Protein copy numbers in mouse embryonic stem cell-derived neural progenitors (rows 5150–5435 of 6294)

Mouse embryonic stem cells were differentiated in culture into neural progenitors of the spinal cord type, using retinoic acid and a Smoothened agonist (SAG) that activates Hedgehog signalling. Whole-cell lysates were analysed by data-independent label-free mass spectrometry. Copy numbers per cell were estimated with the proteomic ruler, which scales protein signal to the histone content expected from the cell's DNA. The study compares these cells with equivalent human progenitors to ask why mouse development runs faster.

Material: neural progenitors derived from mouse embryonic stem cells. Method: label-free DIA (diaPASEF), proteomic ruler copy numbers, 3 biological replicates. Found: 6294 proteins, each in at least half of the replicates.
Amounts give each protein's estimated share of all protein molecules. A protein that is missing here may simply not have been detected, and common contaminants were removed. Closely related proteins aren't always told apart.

- Endod1 (Endonuclease domain-containing 1 protein) | 7.2 ppm
- Atxn1l (Ataxin-1-like) | 7.2 ppm
- Pik3r4 (Phosphoinositide 3-kinase regulatory subunit 4) | 7.2 ppm
- Yju2b (Probable splicing factor YJU2B) | 7.2 ppm
- Pi4kb (Phosphatidylinositol 4-kinase beta) | 7.2 ppm
- Shc1 (SHC-transforming protein 1) | 7.2 ppm
- Vps39 (Vam6/Vps39-like protein) | 7.2 ppm
- Ints8 (Integrator complex subunit 8) | 7.2 ppm
- Obi1 (ORC ubiquitin ligase 1) | 7.2 ppm
- Kif21a (Kinesin-like protein KIF21A) | 7.1 ppm
- Magee1 (Melanoma-associated antigen E1) | 7.1 ppm
- Guf1 (Translation factor Guf1, mitochondrial) | 7.1 ppm
- Bcam (Basal cell adhesion molecule) | 7.1 ppm
- Abcb8 (Mitochondrial potassium channel ATP-binding subunit) | 7.1 ppm
- Ankrd28 (Serine/threonine-protein phosphatase 6 regulatory ankyrin repeat subunit A) | 7.1 ppm
- Sema4c (Semaphorin-4C) | 7.1 ppm
- Usp25 (Ubiquitin carboxyl-terminal hydrolase 25) | 7.1 ppm
- Ccdc61 (Centrosomal protein CCDC61) | 7.1 ppm
- Znf691 (Zinc finger protein 691) | 7.1 ppm
- Tns3 (Tensin-3) | 7.1 ppm
- Khdc4 (KH homology domain-containing protein 4) | 7.1 ppm
- Gm14391 (Predicted gene 14419) | 7.1 ppm
- Zkscan1 (Zinc finger protein with KRAB and SCAN domains 1) | 7.1 ppm
- Naa16 (N-alpha-acetyltransferase 16, NatA auxiliary subunit) | 7.1 ppm
- Cdk16/Cdk17 (Cyclin-dependent kinase 16) | 7.1 ppm
- Baz1a (Bromodomain adjacent to zinc finger domain protein 1A) | 7.1 ppm
- Ift140 (Intraflagellar transport protein 140 homolog) | 7 ppm
- Armcx4 (Armadillo repeat-containing, X-linked 4) | 7 ppm
- Pygm (Glycogen phosphorylase, muscle form) | 7 ppm
- Smg6 (Telomerase-binding protein EST1A) | 7 ppm
- Kif14 (Kinesin-like protein KIF14) | 7 ppm
- Itfg1 (T-cell immunomodulatory protein) | 7 ppm
- Zfp384 (Zinc finger protein 384) | 7 ppm
- Znf143 (Zinc finger protein 143) | 7 ppm
- Ric8b (Chaperone Ric-8B) | 7 ppm
- Nom1 (Nucleolar MIF4G domain-containing protein 1) | 7 ppm
- Gatb (Glutamyl-tRNA(Gln) amidotransferase subunit B, mitochondrial) | 7 ppm
- Alkbh1 (Nucleic acid dioxygenase ALKBH1) | 7 ppm
- Pard6g (Partitioning defective 6 homolog gamma) | 7 ppm
- Trappc8 (Trafficking protein particle complex 8) | 6.9 ppm
- Arid1b (AT-rich interactive domain-containing protein 1B) | 6.9 ppm
- Cep78 (Centrosomal protein of 78 kDa) | 6.9 ppm
- Fgd1 (FYVE, RhoGEF and PH domain-containing protein 1) | 6.9 ppm
- Pfkfb4 (6-phosphofructo-2-kinase/fructose-2,6-bisphosphatase 4) | 6.9 ppm
- Papolg (Poly(A) polymerase gamma) | 6.9 ppm
- Rdh14 (Retinol dehydrogenase 14) | 6.9 ppm
- Tp53bp2 (Apoptosis-stimulating of p53 protein 2) | 6.9 ppm
- Rapgef1 (Rap guanine nucleotide exchange factor (GEF) 1) | 6.9 ppm
- Tango6 (Transport and Golgi organization protein 6 homolog) | 6.9 ppm
- Mtmr7 (Phosphatidylinositol-3-phosphate phosphatase MTMR7) | 6.9 ppm
- Prr36 (Proline-rich 36) | 6.9 ppm
- Kdm5a (Lysine-specific demethylase 5A) | 6.9 ppm
- Niban2 (Protein Niban 2) | 6.9 ppm
- P3h1 (Prolyl 3-hydroxylase 1) | 6.9 ppm
- Cep57 (Centrosomal protein of 57 kDa) | 6.9 ppm
- Abcb6 (ATP-binding cassette sub-family B member 6) | 6.9 ppm
- Cep44 (Centrosomal protein of 44 kDa) | 6.9 ppm
- Zeb1 (Zinc finger E-box-binding homeobox 1) | 6.9 ppm
- Zfp869 (Zinc finger protein 869) | 6.9 ppm
- Cracd (Capping protein-inhibiting regulator of actin dynamics) | 6.9 ppm
- Trim32 (E3 ubiquitin-protein ligase TRIM32) | 6.8 ppm
- Tbc1d10a (TBC1 domain family member 10A) | 6.8 ppm
- Acbd5 (Acyl-CoA-binding domain-containing protein 5) | 6.8 ppm
- Rab3gap2 (Rab3 GTPase-activating protein non-catalytic subunit) | 6.8 ppm
- Trim35 (E3 ubiquitin-protein ligase TRIM35) | 6.8 ppm
- Q8K039 (Uncharacterized protein KIAA1143 homolog) | 6.8 ppm
- Baz2a (Bromodomain adjacent to zinc finger domain protein 2A) | 6.8 ppm
- Tnks1bp1 (182 kDa tankyrase-1-binding protein) | 6.8 ppm
- Stard4 (StAR-related lipid transfer protein 4) | 6.8 ppm
- Senp7 (Sentrin-specific protease 7) | 6.8 ppm
- Pnpla6 (Patatin-like phospholipase domain-containing protein 6) | 6.8 ppm
- Topbp1 (DNA topoisomerase 2-binding protein 1) | 6.8 ppm
- Fanci (Fanconi anemia group I protein homolog) | 6.8 ppm
- Peli2 (E3 ubiquitin-protein ligase pellino homolog 2) | 6.8 ppm
- 2410002F23Rik (RIKEN cDNA 2410002F23 gene) | 6.8 ppm
- Sass6 (Spindle assembly abnormal protein 6 homolog) | 6.8 ppm
- Unk (RING finger protein unkempt homolog) | 6.8 ppm
- Atp2c1 (Calcium-transporting ATPase type 2C member 1) | 6.8 ppm
- Wipf1 (WAS/WASL-interacting protein family member 1) | 6.7 ppm
- Nudt19 (Acyl-coenzyme A diphosphatase NUDT19) | 6.7 ppm
- Sorcs2 (VPS10 domain-containing receptor SorCS2) | 6.7 ppm
- Nfxl1 (Nuclear transcription factor, X-box-binding-like 1) | 6.7 ppm
- Stk11 (Serine/threonine-protein kinase STK11) | 6.7 ppm
- Dtnb (Dystrobrevin beta) | 6.7 ppm
- Acad10 (Acyl-CoA dehydrogenase family member 10) | 6.7 ppm
- Edem3 (ER degradation-enhancing alpha-mannosidase-like protein 3) | 6.7 ppm
- Dhx32 (Putative pre-mRNA-splicing factor ATP-dependent RNA helicase DHX32) | 6.7 ppm
- Pdpk1 (3-phosphoinositide-dependent protein kinase 1) | 6.7 ppm
- Znf655 (Zinc finger protein 655) | 6.7 ppm
- Znf250 (Zinc finger protein 250) | 6.6 ppm
- Plxna2 (Plexin-A2) | 6.6 ppm
- Pex26 (Peroxisome assembly protein 26) | 6.6 ppm
- Ppp6r1 (Serine/threonine-protein phosphatase 6 regulatory subunit 1) | 6.6 ppm
- Lcmt2 (tRNA wybutosine-synthesizing protein 4) | 6.6 ppm
- Aldh1b1 (Aldehyde dehydrogenase X, mitochondrial) | 6.6 ppm
- Ilvbl (2-hydroxyacyl-CoA lyase 2) | 6.6 ppm
- Oscp1 (Protein OSCP1) | 6.6 ppm
- Faap100 (Fanconi anemia core complex-associated protein 100) | 6.6 ppm
- Mnt (Max-binding protein MNT) | 6.6 ppm
- Wnk1 (Serine/threonine-protein kinase WNK1) | 6.6 ppm
- 2310022A10Rik (RIKEN cDNA 2310022A10 gene) | 6.6 ppm
- Zmym5 (Zinc finger MYM-type protein 5) | 6.6 ppm
- Mlycd (Malonyl-CoA decarboxylase, mitochondrial) | 6.6 ppm
- Bap1 (Ubiquitin carboxyl-terminal hydrolase BAP1) | 6.6 ppm
- Me1 (NADP-dependent malic enzyme) | 6.6 ppm
- Fpgs (Folylpolyglutamate synthase, mitochondrial) | 6.6 ppm
- Ncor2 (Nuclear receptor corepressor 2) | 6.6 ppm
- Kntc1 (Kinetochore-associated protein 1) | 6.6 ppm
- Tcf4 (Transcription factor 4) | 6.6 ppm
- Skic3 (Superkiller complex protein 3) | 6.6 ppm
- Lrrn1 (Leucine-rich repeat neuronal protein 1) | 6.6 ppm
- Zbtb39 (Zinc finger and BTB domain-containing 39) | 6.6 ppm
- Mastl (Serine/threonine-protein kinase greatwall) | 6.5 ppm
- Cwf19l2 (CWF19-like protein 2) | 6.5 ppm
- Tor3a (Torsin-3A) | 6.5 ppm
- Mapk7 (Mitogen-activated protein kinase 7) | 6.5 ppm
- Rtn1 (Reticulon-1) | 6.5 ppm
- Ints1 (Integrator complex subunit 1) | 6.5 ppm
- Pank4 (4'-phosphopantetheine phosphatase) | 6.5 ppm
- Tti1 (TELO2-interacting protein 1 homolog) | 6.5 ppm
- Slc44a2 (Choline transporter-like protein 2) | 6.5 ppm
- Narf (Nuclear prelamin A recognition factor) | 6.5 ppm
- Foxj3 (Forkhead box protein J3) | 6.5 ppm
- Plekha8 (Pleckstrin homology domain-containing family A member 8) | 6.5 ppm
- Mga (MAX gene-associated protein) | 6.5 ppm
- Sirt5 (NAD-dependent protein deacylase sirtuin-5, mitochondrial) | 6.5 ppm
- Kif1a (Kinesin-like protein KIF1A) | 6.5 ppm
- Gtf2h1 (General transcription factor IIH subunit 1) | 6.5 ppm
- L3mbtl3 (Lethal(3)malignant brain tumor-like protein 3) | 6.5 ppm
- Sox13 (Transcription factor SOX-13) | 6.5 ppm
- Dclk1 (Serine/threonine-protein kinase DCLK1) | 6.5 ppm
- Ralbp1 (RalA-binding protein 1) | 6.5 ppm
- Wdr41 (WD repeat-containing protein 41) | 6.4 ppm
- Spon1 (Spondin-1) | 6.4 ppm
- Itgb8 (Integrin beta-8) | 6.4 ppm
- Znf608 (Zinc finger protein 608) | 6.4 ppm
- Paxip1 (PAX-interacting protein 1) | 6.4 ppm
- Exoc5 (Exocyst complex component 5) | 6.4 ppm
- Atf6b (Cyclic AMP-dependent transcription factor ATF-6 beta) | 6.4 ppm
- Cadm4 (Cell adhesion molecule 4) | 6.4 ppm
- Cntn2 (Contactin-2) | 6.4 ppm
- Sbno1 (Protein strawberry notch homolog 1) | 6.4 ppm
- Nr2c1 (Nuclear receptor subfamily 2 group C member 1) | 6.4 ppm
- Oxr1 (Oxidation resistance protein 1) | 6.4 ppm
- Nf2 (Merlin) | 6.4 ppm
- Znf260 (Zinc finger protein 260) | 6.4 ppm
- Gse1 (Genetic suppressor element 1) | 6.4 ppm
- Dennd2b (DENN domain-containing protein 2B) | 6.3 ppm
- Pou3f3 (POU domain, class 3, transcription factor 3) | 6.3 ppm
- Thnsl1 (Threonine synthase-like 1) | 6.3 ppm
- Dis3l (DIS3-like exonuclease 1) | 6.3 ppm
- Rmc1 (Regulator of MON1-CCZ1 complex) | 6.3 ppm
- Gbf1 (Golgi-specific brefeldin A-resistance guanine nucleotide exchange factor 1) | 6.3 ppm
- Usp16 (Ubiquitin carboxyl-terminal hydrolase 16) | 6.3 ppm
- Rbbp6 (E3 ubiquitin-protein ligase RBBP6) | 6.3 ppm
- Xiap (E3 ubiquitin-protein ligase XIAP) | 6.3 ppm
- Mnx1 (Motor neuron and pancreas homeobox protein 1) | 6.3 ppm
- Sec24a (Protein transport protein Sec24A) | 6.3 ppm
- Ext2 (Exostosin-2) | 6.3 ppm
- Thap12 (52 kDa repressor of the inhibitor of the protein kinase) | 6.3 ppm
- Tab2 (TGF-beta-activated kinase 1 and MAP3K7-binding protein 2) | 6.2 ppm
- Phip (PH-interacting protein) | 6.2 ppm
- Zfp397 (Zinc finger protein 397) | 6.2 ppm
- Bmi1 (Polycomb complex protein BMI-1) | 6.2 ppm
- Clip1 (CAP-Gly domain-containing linker protein 1) | 6.2 ppm
- Rgs12 (Regulator of G-protein signaling 12) | 6.2 ppm
- Cep120 (Centrosomal protein of 120 kDa) | 6.2 ppm
- Sun1 (SUN domain-containing protein 1) | 6.2 ppm
- Hectd1 (E3 ubiquitin-protein ligase HECTD1) | 6.2 ppm
- Clptm1l (Lipid scramblase CLPTM1L) | 6.2 ppm
- Tln2 (Talin-2) | 6.2 ppm
- Six5 (Homeobox protein SIX5) | 6.2 ppm
- Gtdc1 (tRNA-queuosine alpha-mannosyltransferase) | 6.2 ppm
- Tox2 (TOX high mobility group box family member 2) | 6.2 ppm
- Ankhd1 (Ankyrin repeat and KH domain-containing 1) | 6.2 ppm
- Pole (DNA polymerase epsilon catalytic subunit A) | 6.2 ppm
- Nufip1 (FMR1-interacting protein NUFIP1) | 6.2 ppm
- Add2 (Beta-adducin) | 6.2 ppm
- Alpl (Alkaline phosphatase, tissue-nonspecific isozyme) | 6.2 ppm
- Trim2 (Tripartite motif-containing protein 2) | 6.1 ppm
- Slc30a1 (Proton-coupled zinc antiporter SLC30A1) | 6.1 ppm
- Ror2 (Tyrosine-protein kinase transmembrane receptor ROR2) | 6.1 ppm
- Tacc2 (Transforming acidic coiled-coil-containing protein 2) | 6.1 ppm
- Mdn1 (Midasin) | 6.1 ppm
- Lpcat4 (Lysophospholipid acyltransferase LPCAT4) | 6.1 ppm
- Zfp37 (Zinc finger protein 37) | 6.1 ppm
- R3hdm2 (R3H domain-containing protein 2) | 6.1 ppm
- Cep63 (Centrosomal protein of 63 kDa) | 6.1 ppm
- Jak1 (Tyrosine-protein kinase JAK1) | 6.1 ppm
- Tmlhe (Trimethyllysine dioxygenase, mitochondrial) | 6.1 ppm
- Phf3 (PHD finger protein 3) | 6.1 ppm
- Stau2 (Double-stranded RNA-binding protein Staufen homolog 2) | 6.1 ppm
- Gigyf1 (GRB10-interacting GYF protein 1) | 6.1 ppm
- Arnt (Aryl hydrocarbon receptor nuclear translocator) | 6.1 ppm
- Ppip5k2 (Inositol hexakisphosphate and diphosphoinositol-pentakisphosphate kinase 2) | 6.1 ppm
- Sfswap (Splicing factor, suppressor of white-apricot homolog) | 6 ppm
- Spdl1 (Protein Spindly) | 6 ppm
- Vat1l (Synaptic vesicle membrane protein VAT-1 homolog-like) | 6 ppm
- Ccnt2 (Cyclin-T2) | 6 ppm
- Zrsr2/Zrsr2-ps1 (U2 small nuclear ribonucleoprotein auxiliary factor 35 kDa subunit-related protein 2) | 6 ppm
- Synrg (Synergin gamma) | 6 ppm
- Pnpla2 (Patatin-like phospholipase domain-containing protein 2) | 6 ppm
- Stim1 (Stromal interaction molecule 1) | 6 ppm
- Nsrp1 (Nuclear speckle splicing regulatory protein 1) | 6 ppm
- Dcaf1 (DDB1- and CUL4-associated factor 1) | 6 ppm
- Znf865 (Zinc finger protein 865) | 6 ppm
- Pc (Pyruvate carboxylase, mitochondrial) | 6 ppm
- Zcchc4 (rRNA N(6)-adenosine-methyltransferase ZCCHC4) | 6 ppm
- Dip2b (Disco-interacting protein 2 homolog B) | 6 ppm
- Mysm1 (Deubiquitinase MYSM1) | 6 ppm
- Mrtfb (Myocardin-related transcription factor B) | 6 ppm
- Otub2 (Ubiquitin thioesterase OTUB2) | 5.9 ppm
- Zfp1 (Zinc finger protein 1) | 5.9 ppm
- Gprc5c (G-protein coupled receptor family C group 5 member C) | 5.9 ppm
- Kctd18 (Potassium channel tetramerisation domain-containing 18) | 5.9 ppm
- Midn (Midnolin) | 5.9 ppm
- Nherf2 (Na(+)/H(+) exchange regulatory cofactor NHE-RF2) | 5.9 ppm
- Peg3 (Paternally-expressed gene 3 protein) | 5.9 ppm
- Senp6 (Sentrin-specific protease 6) | 5.9 ppm
- Kdm5b (Lysine-specific demethylase 5B) | 5.9 ppm
- Entpd6 (Ectonucleoside triphosphate diphosphohydrolase 6) | 5.9 ppm
- Acad11 (Acyl-CoA dehydrogenase family member 11) | 5.9 ppm
- Phf2 (Lysine-specific demethylase PHF2) | 5.9 ppm
- Dennd5b (DENN domain-containing protein 5B) | 5.9 ppm
- Ptpn9 (Tyrosine-protein phosphatase non-receptor type 9) | 5.9 ppm
- Sos1 (Son of sevenless homolog 1) | 5.9 ppm
- Inpp5a (Inositol polyphosphate-5-phosphatase A) | 5.9 ppm
- Ice2 (Little elongation complex subunit 2) | 5.9 ppm
- Iqsec1 (IQ motif and SEC7 domain-containing protein 1) | 5.8 ppm
- Atg13 (Autophagy-related protein 13) | 5.8 ppm
- Prorp (Mitochondrial ribonuclease P catalytic subunit) | 5.8 ppm
- Epb41l3 (Band 4.1-like protein 3) | 5.8 ppm
- Fhip2a (FHF complex subunit HOOK interacting protein 2A) | 5.8 ppm
- Akap10 (A-kinase anchor protein 10, mitochondrial) | 5.8 ppm
- Myo1c (Unconventional myosin-Ic) | 5.8 ppm
- Cdk17 (Cyclin-dependent kinase 17) | 5.8 ppm
- Suox (Sulfite oxidase, mitochondrial) | 5.8 ppm
- Prkag2 (5'-AMP-activated protein kinase subunit gamma-2) | 5.8 ppm
- Dcaf4 (DDB1 and CUL4-associated factor 4) | 5.8 ppm
- Setd6 (N-lysine methyltransferase SETD6) | 5.8 ppm
- Slc30a9 (Proton-coupled zinc antiporter SLC30A9, mitochondrial) | 5.8 ppm
- Alg10b (Dol-P-Glc:Glc(2)Man(9)GlcNAc(2)-PP-Dol alpha-1,2-glucosyltransferase) | 5.8 ppm
- Aplp2 (Amyloid beta precursor like protein 2) | 5.7 ppm
- Phrf1 (PHD and RING finger domain-containing protein 1) | 5.7 ppm
- Q3TTL0 (Uncharacterized protein C3orf38 homolog) | 5.7 ppm
- Pomgnt2 (Protein O-linked-mannose beta-1,4-N-acetylglucosaminyltransferase 2) | 5.7 ppm
- Usp38 (Ubiquitin carboxyl-terminal hydrolase 38) | 5.7 ppm
- Fem1b (Protein fem-1 homolog B) | 5.7 ppm
- Mtor (Serine/threonine-protein kinase mTOR) | 5.7 ppm
- Usp22 (Ubiquitin carboxyl-terminal hydrolase 22) | 5.7 ppm
- Pomt1 (Protein O-mannosyl-transferase 1) | 5.7 ppm
- Ddx11 (ATP-dependent DNA helicase DDX11) | 5.7 ppm
- Haspin (Serine/threonine-protein kinase haspin) | 5.7 ppm
- Ppp1r21 (Protein phosphatase 1 regulatory subunit 21) | 5.7 ppm
- Nek4 (Serine/threonine-protein kinase Nek4) | 5.7 ppm
- Znf462 (Zinc finger protein 462) | 5.7 ppm
- Atrx (Transcriptional regulator ATRX) | 5.7 ppm
- Ubr2 (E3 ubiquitin-protein ligase UBR2) | 5.7 ppm
- Slc20a2 (Sodium-dependent phosphate transporter 2) | 5.7 ppm
- Serpine2 (Glia-derived nexin) | 5.7 ppm
- Mtmr6 (Phosphatidylinositol-3,5-bisphosphate 3-phosphatase MTMR6) | 5.7 ppm
- Ncoa3 (Nuclear receptor coactivator 3) | 5.7 ppm
- Usp36 (Ubiquitin carboxyl-terminal hydrolase 36) | 5.7 ppm
- Erbb2 (Receptor tyrosine-protein kinase erbB-2) | 5.7 ppm
- Rbfa (Putative ribosome-binding factor A, mitochondrial) | 5.6 ppm
- Cry2 (Cryptochrome-2) | 5.6 ppm
- Rbsn (Rabenosyn-5) | 5.6 ppm
- Fbxo11 (F-box only protein 11) | 5.6 ppm
- Ap3b2/Ap3b1 (AP-3 complex subunit beta-2) | 5.6 ppm
- Mtcl3 (Microtubule cross-linking factor 3) | 5.6 ppm
- Neurl4 (Neuralized-like protein 4) | 5.6 ppm
- Dicer1 (Endoribonuclease Dicer) | 5.6 ppm
- Tprg1l (Tumor protein p63-regulated gene 1-like protein) | 5.6 ppm
- Zfp617 (Zfp617 protein) | 5.6 ppm
- Washc5 (WASH complex subunit 5) | 5.6 ppm
- Cblb (E3 ubiquitin-protein ligase CBL-B) | 5.6 ppm
- Gtpbp2 (GTP-binding protein 2) | 5.6 ppm
- Mutyh (Adenine DNA glycosylase) | 5.6 ppm
- Znf277 (Zinc finger protein 277) | 5.6 ppm
- Efcab7 (EF-hand calcium-binding domain-containing protein 7) | 5.6 ppm
- Relch (RAB11-binding protein RELCH) | 5.6 ppm
- Bbs2 (BBSome complex member BBS2) | 5.6 ppm
- Dmwd (Dystrophia myotonica WD repeat-containing protein) | 5.6 ppm
- Afap1 (Actin filament-associated protein 1) | 5.6 ppm
- Mtmr4 (Phosphatidylinositol-3,5-bisphosphate 3-phosphatase MTMR4) | 5.6 ppm
- Crb2 (Protein crumbs homolog 2) | 5.6 ppm